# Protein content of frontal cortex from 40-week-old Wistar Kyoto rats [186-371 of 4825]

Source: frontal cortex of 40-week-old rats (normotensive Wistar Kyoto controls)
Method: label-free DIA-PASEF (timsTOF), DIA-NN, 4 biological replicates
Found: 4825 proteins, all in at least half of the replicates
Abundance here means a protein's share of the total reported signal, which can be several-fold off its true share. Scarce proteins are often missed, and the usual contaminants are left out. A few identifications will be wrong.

Rank,Gene name,Protein name,Amount (%)
186,Hprt1,Hypoxanthine-guanine phosphoribosyltransferase,0.089
187,Wdr1,WD repeat-containing protein 1,0.089
188,Mag,Myelin-associated glycoprotein,0.089
189,Hspd1,"60 kDa heat shock protein, mitochondrial",0.089
190,Napb,Beta-soluble NSF attachment protein,0.089
191,Prdx1,Peroxiredoxin-1,0.088
192,Ndufa4,"NDUFA4, mitochondrial complex associated",0.088
193,Dld,"Dihydrolipoyl dehydrogenase, mitochondrial",0.087
194,Icam5,Intercellular adhesion molecule 5,0.087
195,Pdhb,"Pyruvate dehydrogenase E1 component subunit beta, mitochondrial",0.087
196,Dnm1l,Dynamin-1-like protein,0.087
197,Vapa,Vesicle-associated membrane protein-associated protein A,0.086
198,Pfkp,"ATP-dependent 6-phosphofructokinase, platelet type",0.085
199,Dbi,Acyl-CoA-binding protein,0.085
200,Map1b,Microtubule-associated protein 1B,0.085
201,Pura,Transcriptional activator protein Pur-alpha,0.084
202,Atp6v1h,V-type proton ATPase subunit H,0.083
203,Rpl26,Large ribosomal subunit protein uL24,0.083
204,Septin7,Septin-7,0.083
205,Apoe,Apolipoprotein E,0.082
206,Pacsin1,Protein kinase C and casein kinase substrate in neurons protein 1,0.082
207,Nipsnap2,Glioblastoma amplified sequence,0.082
208,Uqcrb,"Isoform of B2RYS2, Cytochrome b-c1 complex subunit 7",0.082
209,Prkar2b,cAMP-dependent protein kinase type II-beta regulatory subunit,0.081
210,Mog,Myelin-oligodendrocyte glycoprotein,0.081
211,Nipsnap1,"Isoform of G3V728, Nipsnap homolog 1",0.081
212,Cyc1,Cytochrome c-1,0.081
213,Septin3,Neuronal-specific septin-3,0.081
214,Map2,Microtubule-associated protein 2,0.081
215,Abat,"4-aminobutyrate aminotransferase, mitochondrial",0.08
216,Idh3B,"Isocitrate dehydrogenase [NAD] subunit beta, mitochondrial",0.08
217,AABR07058366.1,Glyceraldehyde 3-phosphate dehydrogenase NAD(P) binding domain-containing protein,0.08
218,Ndrg2,Protein NDRG2,0.08
219,Sirt2,NAD-dependent protein deacetylase sirtuin-2,0.08
220,Cplx1,Complexin-1,0.08
221,Prps1,Ribose-phosphate pyrophosphokinase 1,0.08
222,Rab2a,Ras-related protein Rab-2A,0.079
223,Sar1b,Small COPII coat GTPase SAR1B,0.079
224,Pcyox1,Prenylcysteine oxidase 1,0.078
225,Epb41l3,"Isoform of A6KF70, Erythrocyte membrane protein band 4.1-like 3",0.078
226,Slc25a11,Mitochondrial 2-oxoglutarate/malate carrier protein,0.078
227,Hapln1,Hyaluronan and proteoglycan link protein 1,0.078
228,Lgalsl,"Isoform of B4F7A3, Galectin",0.077
229,Cadm2,Cell adhesion molecule 2,0.077
230,Cisd1,CDGSH iron-sulfur domain-containing protein 1,0.076
231,Kcnab2,Voltage-gated potassium channel subunit beta-2,0.076
232,Slc1a3,Excitatory amino acid transporter 1,0.076
233,Ank2,"Isoform of F1LM42, Ankyrin 2",0.076
234,Pfn1,Profilin-1,0.076
235,Cltb,Clathrin light chain B,0.075
236,Ogdh,2-oxoglutarate dehydrogenase complex component E1,0.075
237,Atp6v0d1,"Isoform of F7FFW7, V-type proton ATPase subunit",0.075
238,Stx1a,Syntaxin-1A,0.074
239,Tufm,"Elongation factor Tu, mitochondrial",0.074
240,Pdxk,Pyridoxal kinase,0.074
241,Ak4,"Adenylate kinase 4, mitochondrial",0.074
242,Ctsb,Cathepsin B,0.073
243,Rab11b,Ras-related protein Rab-11B,0.073
244,Cntn1,Contactin-1,0.073
245,Pcp4,Calmodulin regulator protein PCP4,0.073
246,Necap1,Adaptin ear-binding coat-associated protein 1,0.072
247,Stip1,Stress-induced-phosphoprotein 1,0.072
248,Gnas,Guanine nucleotide-binding protein G(s) subunit alpha isoforms short,0.072
249,Hnrnpa2b1,Heterogeneous nuclear ribonucleoproteins A2/B1,0.071
250,Nfasc,Neurofascin,0.071
251,Gls,"Glutaminase kidney isoform, mitochondrial",0.071
252,Atp2b1,Plasma membrane calcium-transporting ATPase 1,0.071
253,Gsta3,Glutathione S-transferase alpha-3,0.071
254,Pitpna,Phosphatidylinositol transfer protein alpha isoform,0.071
255,Scrn1,Secernin-1,0.071
256,Sucla2,Succinate--CoA ligase,0.07
257,Vamp2,Vesicle-associated membrane protein 2,0.07
258,Praf2,PRA1 family protein,0.07
259,Stx1b,Syntaxin-1B,0.07
260,Anxa6,Annexin A6,0.069
261,Atp1b2,Sodium/potassium-transporting ATPase subunit beta-2,0.069
262,Rab6a,Ras-related protein Rab-6A,0.069
263,Atp6v1e1,V-type proton ATPase subunit E 1,0.068
264,Arpc2,Actin-related protein 2/3 complex subunit 2,0.068
265,Uba1,Ubiquitin-like modifier-activating enzyme 1,0.067
266,Fabp5,Fatty acid-binding protein 5,0.066
267,Pde2a,"cGMP-dependent 3',5'-cyclic phosphodiesterase",0.066
268,Map1lc3b,Microtubule-associated protein 1 light chain 3 beta,0.066
269,Cox6c2,Cytochrome c oxidase subunit 6C-2,0.066
270,Mapt,Microtubule-associated protein tau,0.066
271,Atp5pb,"ATP synthase peripheral stalk subunit b, mitochondrial",0.066
272,Ube2n,Ubiquitin-conjugating enzyme E2 N,0.065
273,Mul1,RING-type E3 ubiquitin transferase,0.065
274,Myh10,Myosin-10,0.065
275,Ap2a2,AP-2 complex subunit alpha-2,0.065
276,Nptn,Neuroplastin,0.065
277,Fasn,Fatty acid synthase,0.065
278,Atp5po,"ATP synthase peripheral stalk subunit OSCP, mitochondrial",0.065
279,Arf5,ADP-ribosylation factor 5,0.064
280,Sncb,Beta-synuclein,0.064
281,Cox5a,"Cytochrome c oxidase subunit 5A, mitochondrial",0.064
282,Qdpr,Dihydropteridine reductase,0.064
283,Atp2a2,Sarcoplasmic/endoplasmic reticulum calcium ATPase 2,0.063
284,Pfkm,"ATP-dependent 6-phosphofructokinase, muscle type",0.063
285,Ptges3,Prostaglandin E synthase 3,0.063
286,Hpca,Neuron-specific calcium-binding protein hippocalcin,0.063
287,Ndufb10,NADH dehydrogenase [ubiquinone] 1 beta subcomplex subunit 10,0.062
288,Micos13,MICOS complex subunit MIC13,0.062
289,Gbe1,"1,4-alpha-glucan branching enzyme",0.062
290,Arf1,ADP-ribosylation factor 1,0.062
291,Cnrip1,CB1 cannabinoid receptor-interacting protein 1,0.062
292,Aak1,AP2-associated protein kinase 1,0.061
293,St13,Hsc70-interacting protein,0.061
294,Ctss,Cathepsin S,0.061
295,Septin11,Septin-11,0.061
296,Acadl,"Long-chain specific acyl-CoA dehydrogenase, mitochondrial",0.061
297,Hint1,Adenosine 5'-monophosphoramidase HINT1,0.061
298,Gpd1,"Glycerol-3-phosphate dehydrogenase [NAD(+)], cytoplasmic",0.061
299,Atp6v1c1,V-type proton ATPase subunit C 1,0.061
300,Vdac2,Non-selective voltage-gated ion channel VDAC2,0.061
301,Gatd3a,"Isoform of P56571, Glutamine amidotransferase like class 1 domain containing 3A",0.06
302,Rhoa,Transforming protein RhoA,0.06
303,Npepps,Aminopeptidase,0.06
304,Prdx3,"Thioredoxin-dependent peroxide reductase, mitochondrial",0.06
305,Camkv,CaM kinase-like vesicle-associated protein,0.06
306,Hspa4,Heat shock 70 kDa protein 4,0.06
307,Hspa9,"Stress-70 protein, mitochondrial",0.06
308,Arhgdia,Rho GDP-dissociation inhibitor 1,0.059
309,Ywhah,14-3-3 protein eta,0.059
310,Sv2b,Synaptic vesicle glycoprotein 2B,0.059
311,AC098459.1,L-lactate dehydrogenase,0.059
312,Vcp,Transitional endoplasmic reticulum ATPase,0.058
313,Dlat,"Dihydrolipoyllysine-residue acetyltransferase component of pyruvate dehydrogenase complex, mitochondrial",0.058
314,Lap3,Cytosol aminopeptidase,0.058
315,Lancl2,LanC lantibiotic synthetase component C-like 2 (Bacterial),0.058
316,Cops2,COP9 signalosome complex subunit 2,0.058
317,Adam22,ADAM metallopeptidase domain 22,0.058
318,Sccpdh,Saccharopine dehydrogenase-like oxidoreductase,0.058
319,Clta,Clathrin light chain A,0.058
320,Ndufs3,"Isoform of D3ZG43, NADH dehydrogenase [ubiquinone] iron-sulfur protein 3, mitochondrial",0.058
321,Cap1,Adenylyl cyclase-associated protein 1,0.058
322,Sv2a,Synaptic vesicle glycoprotein 2A,0.058
323,Atp6v1g2,"Isoform of Q8R2H0, V-type proton ATPase subunit G",0.058
324,Idh2,"Isocitrate dehydrogenase [NADP], mitochondrial",0.057
325,Cox5b,"Cytochrome c oxidase subunit 5B, mitochondrial",0.057
326,Fahd2a,"Oxaloacetate tautomerase Fahd2a, mitochondrial",0.057
327,Txnl1,Thioredoxin-like protein 1,0.057
328,Ppib,Peptidyl-prolyl cis-trans isomerase B,0.057
329,Gnai1,Guanine nucleotide-binding protein G(i) subunit alpha-1,0.057
330,Cox7a2l,"Isoform of A0A8I6AAY1, Cytochrome c oxidase subunit 7A2 like",0.056
331,Kpnb1,Importin subunit beta-1,0.056
332,Gfap,Glial fibrillary acidic protein,0.056
333,Akr1b1,Aldo-keto reductase family 1 member B1,0.056
334,Grk2,Beta-adrenergic receptor kinase 1,0.056
335,Atp5mg,"ATP synthase F(0) complex subunit g, mitochondrial",0.056
336,Hsph1,Heat shock protein 105 kDa,0.056
337,Bcat1,"Branched-chain-amino-acid aminotransferase, cytosolic",0.055
338,Rpl10a,Large ribosomal subunit protein uL1,0.055
339,Canx,Calnexin,0.055
340,Pc,"Pyruvate carboxylase, mitochondrial",0.055
341,Ppt1,Palmitoyl-protein thioesterase 1,0.055
342,Psma3,Proteasome subunit alpha type-3,0.055
343,Atp6v1d,V-type proton ATPase subunit D,0.055
344,Etfb,Electron transfer flavoprotein subunit beta,0.055
345,Atp5pf,"ATP synthase peripheral stalk subunit F6, mitochondrial",0.055
346,Anxa5,Annexin A5,0.054
347,Sdha,"Succinate dehydrogenase [ubiquinone] flavoprotein subunit, mitochondrial",0.054
348,Ncan,Neurocan core protein,0.054
349,Plcb1,"1-phosphatidylinositol 4,5-bisphosphate phosphodiesterase beta-1",0.054
350,AABR07026797.1,RRM domain-containing protein,0.054
351,Phgdh,D-3-phosphoglycerate dehydrogenase,0.054
352,Nrcam,Neuronal cell adhesion molecule,0.054
353,Ttyh1,Protein tweety homolog 1,0.054
354,Capzb,F-actin-capping protein subunit beta,0.054
355,Tagln3,Transgelin-3,0.053
356,Rps3a,Small ribosomal subunit protein eS1,0.053
357,Prkcg,Protein kinase C gamma type,0.053
358,Psat1,Phosphoserine aminotransferase,0.053
359,Oxct1,"Succinyl-CoA:3-ketoacid coenzyme A transferase 1, mitochondrial",0.053
360,Cyfip2,Cytoplasmic FMR1-interacting protein,0.053
361,Gpm6a,Neuronal membrane glycoprotein M6-a,0.053
362,Atp2b4,Plasma membrane calcium-transporting ATPase 4,0.052
363,Abi1,Abl interactor 1,0.052
364,Cadps,Calcium-dependent secretion activator 1,0.052
365,Ezr,Ezrin,0.052
366,Blvrb,"Isoform of A0A8I6AHQ8, Biliverdin reductase B",0.052
367,Gstm1,Glutathione S-transferase Mu 1,0.052
368,Arpc1a,Actin-related protein 2/3 complex subunit 1A,0.052
369,Esd,S-formylglutathione hydrolase,0.052
370,Psma6,Proteasome subunit alpha type-6,0.052
371,G3bp2,G3BP stress granule assembly factor 2,0.052